Cavia porcellus Col6a1 (VWFA domain-containing protein) [A0A286XF06]

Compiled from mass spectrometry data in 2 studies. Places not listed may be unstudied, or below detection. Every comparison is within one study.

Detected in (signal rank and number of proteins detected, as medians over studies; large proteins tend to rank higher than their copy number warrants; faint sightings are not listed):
• sclera: #350 of 6100 (1 study)
• cochlea: #190 of 1300 (1 study)
• choroid: #1100 of 6700 (1 study)